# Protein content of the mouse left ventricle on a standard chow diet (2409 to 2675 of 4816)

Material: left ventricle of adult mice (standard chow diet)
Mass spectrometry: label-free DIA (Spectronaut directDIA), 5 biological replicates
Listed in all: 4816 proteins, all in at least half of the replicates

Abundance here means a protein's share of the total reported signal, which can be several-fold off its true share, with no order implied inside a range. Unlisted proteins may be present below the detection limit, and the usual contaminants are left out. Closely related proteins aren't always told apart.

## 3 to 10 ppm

| gene | accession | name |
| --- | --- | --- |
| Aars2 | Q14CH7 | Alanine--tRNA ligase, mitochondrial |
| Abcd1 | P48410 | ATP-binding cassette sub-family D member 1 |
| Abcf2 | Q99LE6 | ATP-binding cassette sub-family F member 2 |
| Abcf3 | Q8K268 | ATP-binding cassette sub-family F member 3 |
| Acbd3 | Q8BMP6 | Golgi resident protein GCP60 |
| Actn1 | A1BN54 | Alpha-actinin-1 |
| Adprs | Q8CG72 | ADP-ribosylhydrolase ARH3 |
| Aga | Q64191 | N(4)-(beta-N-acetylglucosaminyl)-L-asparaginase |
| Ahcyl1 | Q80SW1 | S-adenosylhomocysteine hydrolase-like protein 1 |
| Alkbh3 | Q8K1E6 | Alpha-ketoglutarate-dependent dioxygenase alkB homolog 3 |
| Anp32e | P97822 | Acidic leucine-rich nuclear phosphoprotein 32 family member E |
| Anpep | P97449 | Aminopeptidase N |
| Ap1g1 | P22892 | AP-1 complex subunit gamma-1 |
| Ap3b1 | Q9Z1T1 | AP-3 complex subunit beta-1 |
| Arl3 | Q9WUL7 | ADP-ribosylation factor-like protein 3 |
| Art1 | Q60935 | GPI-linked NAD(P)(+)--arginine ADP-ribosyltransferase 1 |
| Asl | Q91YI0 | Argininosuccinate lyase |
| Atp6v1f | Q9D1K2 | V-type proton ATPase subunit F |
| Bst2 | Q8R2Q8 | Bone marrow stromal antigen 2 |
| Cacna1c | A0A087WSE7 | Voltage-dependent L-type calcium channel subunit alpha |
| Cacnb2 | Q8CC27 | Voltage-dependent L-type calcium channel subunit beta-2 |
| Camk2a | P11798 | Calcium/calmodulin-dependent protein kinase type II subunit alpha |
| Camk2g | Q923T9 | Calcium/calmodulin-dependent protein kinase type II subunit gamma |
| Camp | P51437 | Cathelicidin antimicrobial peptide |
| Cbx3 | P23198 | Chromobox protein homolog 3 |
| Ccdc124 | Q9D8X2 | Coiled-coil domain-containing protein 124 |
| Ccdc47 | Q9D024 | PAT complex subunit CCDC47 |
| Ccs | Q9WU84 | Copper chaperone for superoxide dismutase |
| Cd163 | Q2VLH6 | Scavenger receptor cysteine-rich type 1 protein M130 |
| Cd9 | P40240 | CD9 antigen |
| Cdc5l | Q6A068 | Cell division cycle 5-like protein |
| Cdip1 | Q9DB75 | Cell death-inducing p53-target protein 1 |
| Cdk5 | P49615 | Cyclin-dependent kinase 5 |
| Cfd | P03953 | Complement factor D |
| Chchd5 | Q9CQP3 | Coiled-coil-helix-coiled-coil-helix domain-containing protein 5 |
| Chmp1a | Q921W0 | Charged multivesicular body protein 1a |
| Chmp2a | Q9DB34 | Charged multivesicular body protein 2a |
| Chmp3 | Q9CQ10 | Charged multivesicular body protein 3 |
| Chordc1 | Q9D1P4 | Cysteine and histidine-rich domain-containing protein 1 |
| Cma1 | P21844 | Chymase |
| Cmc4 | Q61908 | Cx9C motif-containing protein 4 |
| Copg1 | Q9QZE5 | Coatomer subunit gamma-1 |
| Copg2 | Q9QXK3 | Coatomer subunit gamma-2 |
| Cpne1 | Q8C166 | Copine-1 |
| Csnk1a1 | Q8BK63 | Casein kinase I isoform alpha |
| Ctsc | P97821 | Dipeptidyl peptidase 1 |
| Ctsl | P06797 | Procathepsin L |
| Cul4a | Q3TCH7 | Cullin-4A |
| Cutc | Q9D8X1 | Copper homeostasis protein cutC homolog |
| Dctn6 | D3Z6H3 | Dynactin subunit 6 |
| Ddah1 | Q9CWS0 | N(G),N(G)-dimethylarginine dimethylaminohydrolase 1 |
| Ddx19a | Q61655 | ATP-dependent RNA helicase DDX19A |
| Dguok | Q9QX60 | Deoxyguanosine kinase, mitochondrial |
| Dhx15 | O35286 | ATP-dependent RNA helicase DHX15 |
| Dnaja1 | P63037 | DnaJ homolog subfamily A member 1 |
| Dnajb11 | Q99KV1 | DnaJ homolog subfamily B member 11 |
| Dnajb5 | O89114 | DnaJ homolog subfamily B member 5 |
| Dpm1 | O70152 | Dolichol-phosphate mannosyltransferase subunit 1 |
| Drg1 | P32233 | Developmentally-regulated GTP-binding protein 1 |
| Dusp23 | Q6NT99 | Dual specificity protein phosphatase 23 |
| Eea1 | Q8BL66 | Early endosome antigen 1 |
| Ehbp1l1 | E9QP49 | EH domain binding protein 1-like 1 |
| Eif2b5 | Q8CHW4 | Translation initiation factor eIF2B subunit epsilon |
| Eif3m | Q99JX4 | Eukaryotic translation initiation factor 3 subunit M |
| Eif4a1 | P60843 | Eukaryotic initiation factor 4A-I |
| Enpp4 | Q8BTJ4 | Bis(5'-adenosyl)-triphosphatase enpp4 |
| Epn1 | Q80VP1 | Epsin-1 |
| Erap1 | Q9EQH2 | Endoplasmic reticulum aminopeptidase 1 |
| Esyt2 | Q3TZZ7 | Extended synaptotagmin-2 |
| Faf2 | Q3TDN2 | FAS-associated factor 2 |
| Fastkd2 | Q922E6 | FAST kinase domain-containing protein 2, mitochondrial |
| Fcgrt | Q61559 | IgG receptor FcRn large subunit p51 |
| Fdx2 | Q9CPW2 | Ferredoxin-2, mitochondrial |
| Flii | Q9JJ28 | Protein flightless-1 homolog |
| Fscn1 | Q61553 | Fascin |
| Fxr2 | A0A991EKZ2 | FMR1 autosomal homolog 2 |
| Galk2 | Q68FH4 | N-acetylgalactosamine kinase |
| Gapvd1 | Q6PAR5 | GTPase-activating protein and VPS9 domain-containing protein 1 |
| Gcat | O88986 | 2-amino-3-ketobutyrate coenzyme A ligase, mitochondrial |
| Gclm | O09172 | Glutamate--cysteine ligase regulatory subunit |
| Gm27029 | A2A4P4 | Predicted gene, 27029 |
| Gnai3 | Q9DC51 | Guanine nucleotide-binding protein G(i) subunit alpha-3 |
| Gnb3 | Q61011 | Guanine nucleotide-binding protein G(I)/G(S)/G(T) subunit beta-3 |
| Gng10 | Q9CXP8 | Guanine nucleotide-binding protein G(I)/G(S)/G(O) subunit gamma-10 |
| Gnpat | P98192 | Dihydroxyacetone phosphate acyltransferase |
| Gpam | Q61586 | Glycerol-3-phosphate acyltransferase 1, mitochondrial |
| Gpc4 | P51655 | Glypican-4 |
| Gpihbp1 | Q9D1N2 | Glycosylphosphatidylinositol-anchored high density lipoprotein-binding protein 1 |
| Grb14 | Q9JLM9 | Growth factor receptor-bound protein 14 |
| Gsk3a | Q2NL51 | Glycogen synthase kinase-3 alpha |
| Gtpbp1 | O08582 | GTP-binding protein 1 |
| H2bc21 | Q64524 | Histone H2B type 2-E |
| Herc4 | Q6PAV2 | Probable E3 ubiquitin-protein ligase HERC4 |
| Hnrnpa0 | Q9CX86 | Heterogeneous nuclear ribonucleoprotein A0 |
| Hnrnpul1 | Q8VDM6 | Heterogeneous nuclear ribonucleoprotein U-like protein 1 |
| Homer2 | Q9QWW1 | Homer protein homolog 2 |
| Hook3 | Q8BUK6 | Protein Hook homolog 3 |
| Hsd11b1 | P50172 | 11-beta-hydroxysteroid dehydrogenase 1 |
| Hspbp1 | Q99P31 | Hsp70-binding protein 1 |
| Ier3ip1 | Q9CR20 | Immediate early response 3-interacting protein 1 |
| Igkv17-127 | A0A075B5J9 | Immunoglobulin kappa variable 17-127 |
| Iigp1 | Q9QZ85 | Interferon-inducible GTPase 1 |
| Il1rap | Q61730 | Interleukin-1 receptor accessory protein |
| Ilvbl | Q8BU33 | 2-hydroxyacyl-CoA lyase 2 |
| Irgm1 | Q60766 | Immunity-related GTPase family M protein 1 |
| Jph1 | Q9ET80 | Junctophilin-1 |
| Kif5c | P28738 | Kinesin heavy chain isoform 5C |
| Klc1 | A0A5F8MPZ2 | Kinesin light chain |
| Klhl31 | G3X9D8 | Kelch-like 31 |
| Ktn1 | F8VQC7 | Kinectin 1 |
| Larp1 | Q6ZQ58 | La-related protein 1 |
| Lbh | Q9CX60 | Protein LBH |
| Lemd2 | Q6DVA0 | LEM domain-containing protein 2 |
| Lgmn | O89017 | Legumain |
| Lims2 | Q91XD2 | LIM and senescent cell antigen-like-containing domain protein 2 |
| Lipt2 | Q9D009 | Octanoyl-[acyl-carrier-protein]:protein N-octanoyltransferase LIPT2, mitochondrial |
| Lmf1 | Q3U3R4 | Lipase maturation factor 1 |
| Lrrc20 | Q8CI70 | Leucine-rich repeat-containing protein 20 |
| Lrrc47 | Q505F5 | Leucine-rich repeat-containing protein 47 |
| Lsm6 | P62313 | U6 snRNA-associated Sm-like protein LSm6 |
| Lsm7 | Q9CQQ8 | U6 snRNA-associated Sm-like protein LSm7 |
| Lsm8 | Q6ZWM4 | U6 snRNA-associated Sm-like protein LSm8 |
| Lztfl1 | Q9JHQ5 | Leucine zipper transcription factor-like protein 1 |
| Map2k4 | P47809 | Dual specificity mitogen-activated protein kinase kinase 4 |
| Map2k6 | P70236 | Dual specificity mitogen-activated protein kinase kinase 6 |
| Marchf5 | Q3KNM2 | E3 ubiquitin-protein ligase MARCHF5 |
| Mat2b | Q99LB6 | Methionine adenosyltransferase 2 subunit beta |
| Mcrip2 | Q9CQB2 | MAPK regulated corepressor interacting protein 2 |
| Me1 | P06801 | NADP-dependent malic enzyme |
| Mettl26 | Q9DCS2 | Methyltransferase-like 26 |
| Mob4 | E0CYJ0 | MOB-like protein phocein |
| Mrpl19 | Q9D338 | Large ribosomal subunit protein bL19m |
| Mrpl27 | Q99N92 | Large ribosomal subunit protein bL27m |
| Mrps18c | Q8R2L5 | Small ribosomal subunit protein bS18m |
| Mxra7 | Q9CZH7 | Matrix-remodeling-associated protein 7 |
| Myl12a | Q6ZWQ9 | Myosin, light chain 12A, regulatory, non-sarcomeric |
| Myo18b | E9PV66 | Myosin XVIIIb |
| Naga | Q9QWR8 | Alpha-N-acetylgalactosaminidase |
| Napg | Q9CWZ7 | Gamma-soluble NSF attachment protein |
| Nars2 | Q8BGV0 | Asparaginyl-tRNA synthetase |
| Nedd4l | Q8CFI0 | E3 ubiquitin-protein ligase NEDD4-like |
| Nes | Q6P5H2 | Nestin |
| Nif3l1 | Q9EQ80 | NIF3-like protein 1 |
| Nisch | Q80TM9 | Nischarin |
| Nmt1 | O70310 | Glycylpeptide N-tetradecanoyltransferase 1 |
| Nop56 | Q9D6Z1 | Nucleolar protein 56 |
| Nt5c | Q9JM14 | 5'(3')-deoxyribonucleotidase, cytosolic type |
| Nt5c3b | Q3UFY7 | 7-methylguanosine phosphate-specific 5'-nucleotidase |
| Nudt16 | Q6P3D0 | U8 snoRNA-decapping enzyme |
| Nudt6 | Q8CH40 | Nucleoside diphosphate-linked moiety X motif 6 |
| Numa1 | E9Q7G0 | Nuclear mitotic apparatus protein 1 |
| Oma1 | Q9D8H7 | Metalloendopeptidase OMA1, mitochondrial |
| Oxld1 | Q9CR10 | Oxidoreductase-like domain-containing protein 1 |
| P01631 | P01631 | Ig kappa chain V-II region 26-10 |
| Pabpn1 | Q8CCS6 | Polyadenylate-binding protein 2 |
| Pars2 | Q8CFI5 | Probable proline--tRNA ligase, mitochondrial |
| Pcyox1 | Q9CQF9 | Prenylcysteine oxidase 1 |
| Pde12 | Q3TIU4 | 2',5'-phosphodiesterase 12 |
| Pdlim3 | O70209 | PDZ and LIM domain protein 3 |
| Pfdn1 | Q9CWM4 | Prefoldin subunit 1 |
| Phldb1 | Q6PDH0 | Pleckstrin homology-like domain family B member 1 |
| Phyhd1 | Q9DB26 | Phytanoyl-CoA dioxygenase domain-containing protein 1 |
| Pisd | Q8BSF4 | Phosphatidylserine decarboxylase proenzyme, mitochondrial |
| Pitpnb | P53811 | Phosphatidylinositol transfer protein beta isoform |
| Pmpcb | Q9CXT8 | Mitochondrial-processing peptidase subunit beta |
| Pnpla8 | Q8K1N1 | Calcium-independent phospholipase A2-gamma |
| Polr2c | P97760 | DNA-directed RNA polymerase II subunit RPB3 |
| Pon1 | P52430 | Serum paraoxonase/arylesterase 1 |
| Ppcs | Q8VDG5 | Phosphopantothenate--cysteine ligase |
| Ppip5k2 | E9Q9J4 | Inositol hexakisphosphate and diphosphoinositol-pentakisphosphate kinase |
| Ppme1 | Q8BVQ5 | Protein phosphatase methylesterase 1 |
| Ppox | P51175 | Protoporphyrinogen oxidase |
| Ppp1r13l | Q5I1X5 | RelA-associated inhibitor |
| Ppp2r5e | Q61151 | Serine/threonine-protein phosphatase 2A 56 kDa regulatory subunit epsilon isoform |
| Prkab1 | Q9R078 | 5'-AMP-activated protein kinase subunit beta-1 |
| Prkg1 | P0C605 | cGMP-dependent protein kinase 1 |
| Psmf1 | Q8BHL8 | Proteasome inhibitor PI31 subunit |
| Pspc1 | Q8R326 | Paraspeckle component 1 |
| Ptrhd1 | D3Z4S3 | Putative peptidyl-tRNA hydrolase PTRHD1 |
| Puf60 | Q3UEB3 | Poly(U)-binding-splicing factor PUF60 |
| Pycard | Q9EPB4 | Apoptosis-associated speck-like protein containing a CARD |
| Pycr3 | Q9DCC4 | Pyrroline-5-carboxylate reductase 3 |
| Pyurf | Q9D1C3 | Protein preY, mitochondrial |
| Q91V76 | Q91V76 | Ester hydrolase C11orf54 homolog |
| Q9CWB7 | Q9CWB7 | Glutaredoxin-like protein C5orf63 homolog |
| Rars2 | Q3U186 | Probable arginine--tRNA ligase, mitochondrial |
| Rcc1 | Q8VE37 | Regulator of chromosome condensation |
| Rftn1 | Q6A0D4 | Raftlin |
| Rmdn3 | Q3UJU9 | Regulator of microtubule dynamics protein 3 |
| Rnps1 | Q99M28 | RNA-binding protein with serine-rich domain 1 |
| Rock2 | F8VPK5 | Rho-associated protein kinase |
| Rprd1b | Q9CSU0 | Regulation of nuclear pre-mRNA domain-containing protein 1B |
| Ryr3 | E9PW34 | Ryanodine receptor 3 |
| Saa1 | P05366 | Serum amyloid A-1 protein |
| Sap18b | E9Q317 | Histone deacetylase complex subunit SAP18 |
| Sbds | P70122 | Ribosome maturation protein SBDS |
| Scamp1 | Q8K021 | Secretory carrier-associated membrane protein 1 |
| Scamp3 | O35609 | Secretory carrier-associated membrane protein 3 |
| Scp2 | P32020 | Sterol carrier protein 2 |
| Sdhaf4 | Q8BTE0 | Succinate dehydrogenase assembly factor 4, mitochondrial |
| Sephs1 | Q8BH69 | Selenide, water dikinase 1 |
| Septin8 | Q8CHH9 | Septin-8 |
| Serinc3 | Q9QZI9 | Serine incorporator 3 |
| Serpina3n | Q91WP6 | Serine protease inhibitor A3N |
| Sf3a1 | Q8K4Z5 | Splicing factor 3A subunit 1 |
| Sik3 | Q6P4S6 | Serine/threonine-protein kinase SIK3 |
| Skt | A2AQ25 | Sickle tail protein |
| Slc25a40 | Q8BGP6 | Mitochondrial glutathione transporter SLC25A40 |
| Slc4a3 | P16283 | Anion exchange protein 3 |
| Smap2 | Q7TN29 | Stromal membrane-associated protein 2 |
| Smc1a | Q9CU62 | Structural maintenance of chromosomes protein 1A |
| Smim8 | Q9CQQ0 | Small integral membrane protein 8 |
| Snrpa1 | P57784 | U2 small nuclear ribonucleoprotein A' |
| Snx6 | Q6P8X1 | Sorting nexin-6 |
| Spag7 | Q7TNE3 | Sperm-associated antigen 7 |
| Sqstm1 | Q64337 | Sequestosome-1 |
| Srp54 | P14576 | Signal recognition particle subunit SRP54 |
| Srsf5 | O35326 | Serine/arginine-rich splicing factor 5 |
| Strn | O55106 | Striatin |
| Surf4 | Q64310 | Surfeit locus protein 4 |
| Syne1 | A0A1L1STC6 | Spectrin repeat containing, nuclear envelope 1 |
| Taf15 | Q8BQ46 | TATA-box binding protein associated factor 15 |
| Tatdn1 | Q6P8M1 | Deoxyribonuclease TATDN1 |
| Tcea1 | P10711 | Transcription elongation factor A protein 1 |
| Tfrc | Q62351 | Transferrin receptor protein 1 |
| Thbd | P15306 | Thrombomodulin |
| Thnsl2 | Q80W22 | Threonine synthase-like 2 |
| Thrap3 | Q569Z6 | Thyroid hormone receptor-associated protein 3 |
| Thumpd1 | Q99J36 | THUMP domain-containing protein 1 |
| Timm17a | Q9Z0V8 | Mitochondrial import inner membrane translocase subunit Tim17-A |
| Tjp2 | Q9Z0U1 | Tight junction protein 2 |
| Tomm34 | Q9CYG7 | Mitochondrial import receptor subunit TOM34 |
| Tppp | Q7TQD2 | Tubulin polymerization-promoting protein |
| Tpr | Q7M739 | Nucleoprotein TPR |
| Triap1 | Q9D8Z2 | TP53-regulated inhibitor of apoptosis 1 |
| Tsc22d4 | Q9EQN3 | TSC22 domain family protein 4 |
| Tsn | Q62348 | Translin |
| Tspo | P50637 | Translocator protein |
| Tstd3 | Q9D0B5 | Thiosulfate sulfurtransferase/rhodanese-like domain-containing protein 3 |
| Tubb1 | A2AQ07 | Tubulin beta-1 chain |
| Uap1l1 | Q3TW96 | UDP-N-acetylhexosamine pyrophosphorylase-like protein 1 |
| Ubap2l | Q80X50 | Ubiquitin-associated protein 2-like |
| Ube2g1 | P62254 | Ubiquitin-conjugating enzyme E2 G1 |
| Ubl5 | Q9EPV8 | Ubiquitin-like protein 5 |
| Ubqln1 | Q8R317 | Ubiquilin-1 |
| Ubqln2 | Q9QZM0 | Ubiquilin-2 |
| Ubqln4 | Q99NB8 | Ubiquilin-4 |
| Ubxn4 | A0A0R4J078 | UBX domain-containing protein 4 |
| Unc13d | B2RUP2 | Protein unc-13 homolog D |
| Uros | P51163 | Uroporphyrinogen-III synthase |
| Usp10 | P52479 | Ubiquitin carboxyl-terminal hydrolase 10 |
| Usp4 | P35123 | Ubiquitin carboxyl-terminal hydrolase 4 |
| Usp47 | Q8BY87 | Ubiquitin carboxyl-terminal hydrolase 47 |
| Vps13a | Q5H8C4 | Intermembrane lipid transfer protein VPS13A |
| Vps13c | Q8BX70 | Intermembrane lipid transfer protein VPS13C |
| Vps25 | Q9CQ80 | Vacuolar protein-sorting-associated protein 25 |
| Vps28 | Q9D1C8 | Vacuolar protein sorting-associated protein 28 homolog |
| Vps36 | Q91XD6 | Vacuolar protein-sorting-associated protein 36 |
| Vps4b | P46467 | Vacuolar protein sorting-associated protein 4B |
| Vti1b | Q91XH6 | Vesicle transport through interaction with t-SNAREs 1B |
| Vwf | Q8CIZ8 | von Willebrand factor |
| Wasf2 | Q8BH43 | Actin-binding protein WASF2 |
| Wipi1 | Q8R3E3 | WD repeat domain phosphoinositide-interacting protein 1 |
| Xpnpep3 | B7ZMP1 | Xaa-Pro aminopeptidase 3 |
| Xpo1 | Q6P5F9 | Exportin-1 |
| Yes1 | Q04736 | Tyrosine-protein kinase Yes |
| Znf207 | Q9JMD0 | BUB3-interacting and GLEBS motif-containing protein ZNF207 |